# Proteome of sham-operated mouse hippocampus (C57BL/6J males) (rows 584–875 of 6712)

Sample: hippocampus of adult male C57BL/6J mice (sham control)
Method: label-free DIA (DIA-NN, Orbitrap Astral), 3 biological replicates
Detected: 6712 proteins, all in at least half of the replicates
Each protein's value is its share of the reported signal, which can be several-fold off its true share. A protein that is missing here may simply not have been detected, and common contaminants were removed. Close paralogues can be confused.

Protein-L-isoaspartate(D-aspartate) O-methyltransferase (Pcmt1): 280 ppm; Voltage-dependent calcium channel subunit alpha-2/delta-1 (Cacna2d1): 280 ppm; Obg-like ATPase 1 (Ola1): 280 ppm; Glutamate decarboxylase 2 (Gad2): 280 ppm; Cytosolic 10-formyltetrahydrofolate dehydrogenase (Aldh1l1): 280 ppm; Serine/threonine-protein kinase DCLK1 (Dclk1): 280 ppm; Proteasome subunit beta type-7 (Psmb7): 270 ppm; Unconventional myosin-Va (Myo5a): 270 ppm; Protein phosphatase 1 regulatory subunit 7 (Ppp1r7): 270 ppm; Solute carrier family 12 member 5 (Slc12a5): 270 ppm; Cytosol aminopeptidase (Lap3): 270 ppm; Protein disulfide-isomerase A6 (Pdia6): 270 ppm; ADP-ribosylation factor-like protein 3 (Arl3): 270 ppm; Protein kinase C beta type (Prkcb): 270 ppm.
Proteasome subunit alpha type-5 (Psma5): 270 ppm; Alpha-crystallin B chain (Cryab): 270 ppm; Mitochondrial carrier homolog 2 (Mtch2): 270 ppm; Neurexin-3 (Nrxn3): 270 ppm; Large ribosomal subunit protein uL10 (Rplp0): 270 ppm; Sepiapterin reductase (Spr): 270 ppm; Trifunctional enzyme subunit beta, mitochondrial (Hadhb): 270 ppm; Importin subunit beta-1 (Kpnb1): 270 ppm; Endophilin-B2 (Sh3glb2): 270 ppm; HEAT repeat-containing protein 1 (Heatr1): 270 ppm; Dematin (Dmtn): 270 ppm; Heterogeneous nuclear ribonucleoprotein A1 (Hnrnpa1): 270 ppm; LIM and SH3 domain protein 1 (Lasp1): 270 ppm; ATP-dependent RNA helicase DDX3X (Ddx3x): 260 ppm.
Heterogeneous nuclear ribonucleoproteins C1/C2 (Hnrnpc): 260 ppm; Phosphofurin acidic cluster sorting protein 1 (Pacs1): 260 ppm; Phosphoglucomutase-1 (Pgm1): 260 ppm; Mitochondrial import receptor subunit TOM70 (Tomm70): 260 ppm; Cytosolic non-specific dipeptidase (Cndp2): 260 ppm; Glia maturation factor beta (Gmfb): 260 ppm; 3'(2'),5'-bisphosphate nucleotidase 1 (Bpnt1): 260 ppm; Histone H2A.Z (H2az1/H2az2): 260 ppm; Cell adhesion molecule 4 (Cadm4): 260 ppm; Isoaspartyl peptidase/L-asparaginase (Asrgl1): 260 ppm; Sorting nexin-12 (Snx12): 260 ppm; Alpha-actinin-4 (Actn4): 260 ppm; Breast carcinoma-amplified sequence 1 homolog (Bcas1): 260 ppm; Elongation factor 1-delta (Eef1d): 260 ppm.
Glutathione S-transferase A4 (Gsta4): 260 ppm; Calcium/calmodulin-dependent protein kinase type II subunit delta (Camk2d): 260 ppm; Low molecular weight phosphotyrosine protein phosphatase (Acp1): 260 ppm; Cell adhesion molecule 1 (Cadm1): 260 ppm; Glycolipid transfer protein (Gltp): 260 ppm; Glyoxylate reductase/hydroxypyruvate reductase (Grhpr): 260 ppm; AP2-associated protein kinase 1 (Aak1): 260 ppm; T-complex protein 1 subunit gamma (Cct3): 260 ppm; Core histone macro-H2A.1 (Macroh2a1): 260 ppm; Proteasome subunit alpha type-7 (Psma7): 260 ppm; Inositol-trisphosphate 3-kinase A (Itpka): 260 ppm; Keratin, type I cytoskeletal 18 (Krt18): 260 ppm; Catenin beta-1 (Ctnnb1): 260 ppm; Small ribosomal subunit protein uS8 (Rps15a): 250 ppm.
Dual specificity calcium/calmodulin-dependent 3',5'-cyclic nucleotide phosphodiesterase 1C (Pde1c): 250 ppm; Retinol dehydrogenase 14 (Rdh14): 250 ppm; Calretinin (Calb2): 250 ppm; Metabotropic glutamate receptor 3 (Grm3): 250 ppm; Glycerol kinase (Gk): 250 ppm; Glycerol-3-phosphate dehydrogenase 1-like protein (Gpd1l): 250 ppm; Programmed cell death protein 6 (Pdcd6): 250 ppm; Small ribosomal subunit protein uS5 (Rps2): 250 ppm; Poly(rC)-binding protein 2 (Pcbp2): 250 ppm; NADH dehydrogenase [ubiquinone] 1 alpha subcomplex subunit 9, mitochondrial (Ndufa9): 250 ppm; Receptor-type tyrosine-protein phosphatase zeta (Ptprz1): 250 ppm; Myosin-10 (Myh10): 250 ppm; Serotransferrin (Tf): 250 ppm; Homer protein homolog 1 (Homer1): 250 ppm.
Protein NDRG4 (Ndrg4): 250 ppm; ATP synthase F(0) complex subunit k, mitochondrial (Atp5mk): 250 ppm; Cysteine and glycine-rich protein 1 (Csrp1): 250 ppm; ATP-dependent 6-phosphofructokinase, platelet type (Pfkp): 250 ppm; Large ribosomal subunit protein P2 (Rplp2): 250 ppm; D-3-phosphoglycerate dehydrogenase (Phgdh): 250 ppm; Cystatin-C (Cst3): 250 ppm; NADH dehydrogenase [ubiquinone] 1 beta subcomplex subunit 8, mitochondrial (Ndufb8): 250 ppm; Protein NipSnap homolog 2 (Nipsnap2): 240 ppm; Vacuolar protein sorting-associated protein 29 (Vps29): 240 ppm; Complement C1q subcomponent subunit B (C1qb): 240 ppm; Eukaryotic initiation factor 4A-II (Eif4a2): 240 ppm; Myosin, light chain 12A, regulatory, non-sarcomeric (Myl12a): 240 ppm; PRA1 family protein 3 (Arl6ip5): 240 ppm.
Regulating synaptic membrane exocytosis protein 1 (Rims1): 240 ppm; SRC kinase signaling inhibitor 1 (Srcin1): 240 ppm; Elongin-C (Eloc): 240 ppm; Amine oxidase [flavin-containing] B (Maob): 240 ppm; Histidine--tRNA ligase, cytoplasmic (Hars1): 240 ppm; Mitogen-activated protein kinase 8 (Mapk8): 240 ppm; Mitochondrial inner membrane m-AAA protease component AFG3L2 (Afg3l2): 240 ppm; RNA-binding protein FUS (Fus): 240 ppm; Oxidation resistance protein 1 (Oxr1): 240 ppm; RNA-binding motif protein, X chromosome (Rbmx): 240 ppm; UTP--glucose-1-phosphate uridylyltransferase (Ugp2): 240 ppm; Small glutamine-rich tetratricopeptide repeat-containing protein beta (Sgtb): 240 ppm; Ribose-phosphate pyrophosphokinase 2 (Prps2): 240 ppm; Alpha-aminoadipic semialdehyde dehydrogenase (Aldh7a1): 240 ppm.
Small ribosomal subunit protein eS7 (Rps7): 240 ppm; UV excision repair protein RAD23 homolog B (Rad23b): 240 ppm; Acyl-CoA-binding protein (Dbi): 240 ppm; Myosin regulatory light polypeptide 9 (Myl9): 240 ppm; Endoplasmic reticulum resident protein 29 (Erp29): 240 ppm; Synaptopodin (Synpo): 240 ppm; Aldo-keto reductase family 1 member A1 (Akr1a1): 230 ppm; Pyruvate dehydrogenase protein X component, mitochondrial (Pdhx): 230 ppm; ERC protein 2 (Erc2): 230 ppm; Protein bassoon (Bsn): 230 ppm; Matrin-3 (Matr3): 230 ppm; Plexin-B1 (Plxnb1): 230 ppm; Protein rogdi homolog (Rogdi): 230 ppm; Versican core protein (Vcan): 230 ppm.
Annexin A7 (Anxa7): 230 ppm; Protein lin-7 homolog B (Lin7b): 230 ppm; Growth factor receptor-bound protein 2 (Grb2): 230 ppm; T-complex protein 1 subunit alpha (Tcp1): 230 ppm; Striatin-4 (Strn4): 230 ppm; Annexin A6 (Anxa6): 230 ppm; 2-iminobutanoate/2-iminopropanoate deaminase (Rida): 230 ppm; Septin-9 (Septin9): 230 ppm; Ubiquitin carboxyl-terminal hydrolase isozyme L3 (Uchl3): 230 ppm; F-box only protein 2 (Fbxo2): 230 ppm; Rho GTPase-activating protein 1 (Arhgap1): 230 ppm; Thiosulfate sulfurtransferase (Tst): 230 ppm; Guanine nucleotide-binding protein G(z) subunit alpha (Gnaz): 230 ppm; Activator of 90 kDa heat shock protein ATPase homolog 1 (Ahsa1): 230 ppm.
Small ribosomal subunit protein eS19 (Rps19): 230 ppm; AP-1 complex subunit beta-1 (Ap1b1): 220 ppm; V-type proton ATPase subunit S1 (Atp6ap1): 220 ppm; Desumoylating isopeptidase 1 (Desi1): 220 ppm; Cytochrome c oxidase subunit 1 (Mtco1): 220 ppm; COP9 signalosome complex subunit 7a (Cops7a): 220 ppm; Serine/threonine-protein phosphatase 2A 55 kDa regulatory subunit B alpha isoform (Ppp2r2a): 220 ppm; Extended synaptotagmin-2 (Esyt2): 220 ppm; Nck-associated protein 1 (Nckap1): 220 ppm; ER membrane protein complex subunit 3 (Emc3): 220 ppm; Acylphosphatase-1 (Acyp1): 220 ppm; GTP-binding protein Di-Ras1 (Diras1): 220 ppm; NADH:ubiquinone oxidoreductase core subunit V3 (Ndufv3): 220 ppm; Ig gamma-2A chain C region, A allele (Ighg/Ighg2a): 220 ppm.
Heat shock protein 105 kDa (Hsph1): 220 ppm; Small ribosomal subunit protein eS28 (Rps28): 220 ppm; T-complex protein 1 subunit delta (Cct4): 220 ppm; Isocitrate dehydrogenase [NADP], mitochondrial (Idh2): 220 ppm; Neuronal calcium sensor 1 (Ncs1): 220 ppm; Band 4.1-like protein 1 (Epb41l1): 220 ppm; Small ribosomal subunit protein eS26 (Rps26): 220 ppm; Glutamate receptor ionotropic, NMDA 1 (Grin1): 220 ppm; Acyl-protein thioesterase 2 (Lypla2): 220 ppm; Nucleosome assembly protein 1-like 1 (Nap1l1): 220 ppm; Mitochondrial amidoxime reducing component 2 (Mtarc2): 220 ppm; Rap guanine nucleotide exchange factor 2 (Rapgef2): 220 ppm; Secernin-1 (Scrn1): 220 ppm; Alpha-centractin (Actr1a): 220 ppm.
Alanine--tRNA ligase, cytoplasmic (Aars1): 220 ppm; oxoglutarate dehydrogenase (succinyl-transferring) (Ogdhl): 220 ppm; Na(+)/H(+) exchange regulatory cofactor NHE-RF1 (Nherf1): 220 ppm; Small ribosomal subunit protein uS9 (Rps16): 220 ppm; COP9 signalosome complex subunit 2 (Cops2): 220 ppm; Sodium channel regulatory subunit beta-2 (Scn2b): 220 ppm; Phospholipase A-2-activating protein (Plaa): 220 ppm; Hypoxanthine-guanine phosphoribosyltransferase (Hprt1): 210 ppm; Sodium channel regulatory subunit beta-1 (Scn1b): 210 ppm; Glycerol-3-phosphate dehydrogenase [NAD(+)], cytoplasmic (Gpd1): 210 ppm; TOM1-like protein 2 (Tom1l2): 210 ppm; 3-hydroxyacyl-CoA dehydrogenase type-2 (Hsd17b10): 210 ppm; Abl interactor 1 (Abi1): 210 ppm; Disks large homolog 3 (Dlg3): 210 ppm.
Synaptosomal-associated protein 47 (Snap47): 210 ppm; Eukaryotic translation initiation factor 4H (Eif4h): 210 ppm; Proteasome subunit beta type-5 (Psmb5): 210 ppm; Glucose 1,6-bisphosphate synthase (Pgm2l1): 210 ppm; Ankyrin repeat and sterile alpha motif domain-containing protein 1B (Anks1b): 210 ppm; Mitogen-activated protein kinase 3 (Mapk3): 210 ppm; Large ribosomal subunit protein uL13 (Rpl13a): 210 ppm; Ras-related protein Rab-1B (Rab1b): 210 ppm; Protein RUFY3 (Rufy3): 210 ppm; Neurabin-2 (Ppp1r9b): 210 ppm; Non-POU domain-containing octamer-binding protein (Nono): 210 ppm; Protein lin-7 homolog C (Lin7c): 210 ppm; Ras-related protein Rab-5C (Rab5c): 210 ppm; S-formylglutathione hydrolase (Esd): 210 ppm.
ATPase GET3 (Get3): 210 ppm; Serine hydrolase BPHL (Bphl): 210 ppm; Large ribosomal subunit protein uL22 (Rpl17): 210 ppm; Large ribosomal subunit protein eL14 (Rpl14): 210 ppm; Sodium/calcium exchanger 2 (Slc8a2): 210 ppm; Small ribosomal subunit protein eS1 (Rps3a): 210 ppm; Small ribosomal subunit protein uS19 (Rps15): 210 ppm; PC4 and SFRS1-interacting protein (Psip1): 210 ppm; Sorting nexin-3 (Snx3): 210 ppm; Carboxypeptidase E (Cpe): 210 ppm; Ras-related protein Rap-2b (Rap2b): 200 ppm; Protocadherin 1 (Pcdh1): 200 ppm; Synaptic vesicle membrane protein VAT-1 homolog (Vat1): 200 ppm; Septin-4 (Septin4): 200 ppm.
Proline-rich transmembrane protein 1 (Prrt1): 200 ppm; Cell division control protein 42 homolog (Cdc42): 200 ppm; Peroxiredoxin-like 2A (Prxl2a): 200 ppm; Proteasome subunit alpha type-4 (Psma4): 200 ppm; Large ribosomal subunit protein eL8 (Rpl7a): 200 ppm; Guanine nucleotide-binding protein subunit beta-5 (Gnb5): 200 ppm; Cytoplasmic dynein 1 light intermediate chain 1 (Dync1li1): 200 ppm; Large ribosomal subunit protein eL13 (Rpl13): 200 ppm; Rho-related GTP-binding protein RhoG (Rhog): 200 ppm; Sideroflexin-5 (Sfxn5): 200 ppm; Large ribosomal subunit protein eL27 (Rpl27): 200 ppm; NADH dehydrogenase [ubiquinone] iron-sulfur protein 7, mitochondrial (Ndufs7): 200 ppm; Large ribosomal subunit protein uL30 (Rpl7): 200 ppm; Asparagine--tRNA ligase, cytoplasmic (Nars1): 200 ppm.
Heat shock-related 70 kDa protein 2 (Hspa2): 200 ppm; ArfGAP with dual PH domains 1 (Adap1): 200 ppm; Serine/arginine-rich splicing factor 1 (Srsf1): 200 ppm; NEDD8-activating enzyme E1 catalytic subunit (Uba3): 190 ppm; NADH dehydrogenase [ubiquinone] iron-sulfur protein 6, mitochondrial (Ndufs6): 190 ppm; Alanine aminotransferase 2 (Gpt2): 190 ppm; Catenin alpha-2 (Ctnna2): 190 ppm; Eukaryotic translation initiation factor 4 gamma 2 (Eif4g2): 190 ppm; Mitogen-activated protein kinase kinase kinase 9 (Map3k9): 190 ppm; Cytochrome b5 type B (Cyb5b): 190 ppm; Eukaryotic translation initiation factor 4B (Eif4b): 190 ppm; Heat shock 70 kDa protein 4L (Hspa4l): 190 ppm; Far upstream element-binding protein 2 (Khsrp): 190 ppm; ATP-dependent RNA helicase A (Dhx9): 190 ppm.
Thioredoxin-like protein 1 (Txnl1): 190 ppm; Protein tweety homolog 1 (Ttyh1): 190 ppm; Monoglyceride lipase (Mgll): 190 ppm; Protein S100-B (S100b): 190 ppm; Band 4.1-like protein 2 (Epb41l2): 190 ppm; Elongin-B (Elob): 190 ppm; WD repeat-containing protein 7 (Wdr7): 190 ppm; Glutamate receptor 1 (Gria1): 190 ppm; Serine/threonine-protein phosphatase 2A 56 kDa regulatory subunit gamma isoform (Ppp2r5c): 190 ppm; SH3-containing GRB2-like protein 3-interacting protein 1 (Sgip1): 190 ppm; Adenylosuccinate synthetase isozyme 2 (Adss2): 190 ppm; Adapter molecule crk (Crk): 190 ppm; Costars family protein ABRACL (Abracl): 190 ppm; Propionyl-CoA carboxylase beta chain, mitochondrial (Pccb): 190 ppm.
Peptidyl-prolyl cis-trans isomerase FKBP2 (Fkbp2): 190 ppm; KH domain-containing, RNA-binding, signal transduction-associated protein 1 (Khdrbs1): 190 ppm; Gap junction alpha-1 protein (Gja1): 190 ppm; Guanine nucleotide-binding protein subunit alpha-11 (Gna11): 190 ppm; Serine protease inhibitor A3K (Serpina3k): 190 ppm; Vacuolar protein sorting-associated protein 26A (Vps26a): 190 ppm; Small ribosomal subunit protein eS12 (Rps12): 190 ppm; Lamin-B1 (Lmnb1): 190 ppm; Ubiquitin-like protein NEDD8 (Nedd8): 190 ppm; Proteasome subunit beta type-6 (Psmb6): 190 ppm; Small ribosomal subunit protein uS15 (Rps13): 190 ppm; Protein kinase C epsilon type (Prkce): 190 ppm; Peptidyl-prolyl cis-trans isomerase NIMA-interacting 1 (Pin1): 190 ppm; Ubiquitin-conjugating enzyme E2 L3 (Ube2l3): 190 ppm.
Serine/arginine-rich splicing factor 2 (Srsf2): 190 ppm; Endonuclease domain-containing 1 protein (Endod1): 190 ppm; Sodium/calcium exchanger 1 (Slc8a1): 190 ppm; Destrin (Dstn): 190 ppm; LanC-like protein 2 (Lancl2): 190 ppm; Tripeptidyl-peptidase 2 (Tpp2): 190 ppm; Capping protein inhibiting regulator of actin like (Cracdl): 180 ppm; Complement component 1 Q subcomponent-binding protein, mitochondrial (C1qbp): 180 ppm; Hydroxyacylglutathione hydrolase, mitochondrial (Hagh): 180 ppm; Ras-related protein Rab-35 (Rab35): 180 ppm; FERM, ARHGEF and pleckstrin domain-containing protein 1 (Farp1): 180 ppm; Solute carrier family 2, facilitated glucose transporter member 3 (Slc2a3): 180 ppm; Prelamin-A/C (Lmna): 180 ppm; 26S proteasome non-ATPase regulatory subunit 2 (Psmd2): 180 ppm.
Nascent polypeptide-associated complex subunit alpha, muscle-specific form (Naca): 180 ppm; Teneurin-4 (Tenm4): 180 ppm; Enoyl-CoA delta isomerase 1, mitochondrial (Eci1): 180 ppm; Dual specificity protein phosphatase 3 (Dusp3): 180 ppm; NEDD8-conjugating enzyme Ubc12 (Ube2m): 180 ppm; Dynamin-like GTPase OPA1, mitochondrial (Opa1): 180 ppm; NADH dehydrogenase [ubiquinone] 1 alpha subcomplex subunit 5 (Ndufa5): 180 ppm; Fatty acid synthase (Fasn): 180 ppm; Histone H1.2 (H1-2): 180 ppm; Glycogen phosphorylase, muscle form (Pygm): 180 ppm; Galectin-1 (Lgals1): 180 ppm; Plastin-3 (Pls3): 180 ppm; Glycogen synthase kinase-3 beta (Gsk3b): 180 ppm; Hsp90 co-chaperone Cdc37 (Cdc37): 180 ppm.
Gamma-aminobutyric acid receptor-associated protein-like 2 (Gabarapl2): 180 ppm; Phytanoyl-CoA hydroxylase-interacting protein-like (Phyhipl): 180 ppm; Palmitoyl-protein thioesterase 1 (Ppt1): 180 ppm; Voltage-gated potassium channel subunit beta-2 (Kcnab2): 180 ppm; Histone H2A type 2-C (H2ac20/Hist2h2aa1): 180 ppm; 5'(3')-deoxyribonucleotidase, cytosolic type (Nt5c): 180 ppm; Hepatic and glial cell adhesion molecule (Hepacam): 180 ppm; Major prion protein (Prnp): 180 ppm; Small glutamine-rich tetratricopeptide repeat-containing protein alpha (Sgta): 180 ppm; G protein-regulated inducer of neurite outgrowth 1 (Gprin1): 180 ppm; Adenosylhomocysteinase (Ahcy): 180 ppm; Hydroxyacyl-coenzyme A dehydrogenase, mitochondrial (Hadh): 180 ppm.